# MOT2 – General negative regulator of transcription subunit 4 in Saccharomyces cerevisiae

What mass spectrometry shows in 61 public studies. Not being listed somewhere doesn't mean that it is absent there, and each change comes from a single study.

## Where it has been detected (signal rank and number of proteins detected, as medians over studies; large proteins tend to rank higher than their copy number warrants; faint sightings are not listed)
* cultured cells	rank 1500 of 3400 (56 studies, middle half 1200 to 1800)
* colonies	rank 1400 of 2500 (1 study)
* meiotic cells	rank 1700 of 2600 (1 study)

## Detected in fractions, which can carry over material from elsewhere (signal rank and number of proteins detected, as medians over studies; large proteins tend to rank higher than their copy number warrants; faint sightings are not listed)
* cultured cells, crude membranes	rank 520 of 3500 (1 study)
* cultured cells, chromatin	rank 1400 of 4600 (1 study)

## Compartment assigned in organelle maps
* cytosol	yeast cells

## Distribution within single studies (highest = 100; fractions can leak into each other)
* fractions of cultured cells: crude membranes 100, carbonate-washed membranes 54, whole 46, ER membranes, Rtn1 immunoisolation 34
* fractions of cultured cells: 12,000 g pellet 100, 24,000 g pellet 95, 6,000 g pellet 93, 78,000 g pellet 91, down to cytosol 43

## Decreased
* clarified lysate of Saccharomyces cerevisiae BY4742 cells from log-phase culture; desiccated and rehydrated soluble fraction vs total lysate: 1.6-fold (n=3)

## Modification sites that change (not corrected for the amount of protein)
* S312 phosphorylation (P34909): Saccharomyces cerevisiae wild-type cells grown in synthetic dextrose complete medium; nitrogen starvation vs exponential growth, wild type: 1.7-fold lower (n=6)
* S312 phosphorylation (P34909): Saccharomyces cerevisiae BY4741 cells; starvation vs exponential growth: 9.3-fold lower (n=2)
* T310 phosphorylation (P34909): Saccharomyces cerevisiae BY4741 cells; starvation vs exponential growth: 8.1-fold lower (n=2)
* T521 phosphorylation (P34909): Saccharomyces cerevisiae wild-type cells grown in synthetic dextrose complete medium; nitrogen starvation vs exponential growth, wild type: 1.6-fold lower (n=6)
* T543 phosphorylation (P34909): Saccharomyces cerevisiae cells grown in synthetic dextrose complete medium; rapamycin for 1 h vs untreated, in npr1 deletion cells: 1.7-fold higher (n=3)
* T543 phosphorylation (P34909): Saccharomyces cerevisiae wild-type cells grown in synthetic dextrose complete medium; nitrogen starvation vs exponential growth, wild type: 2.3-fold higher (n=6)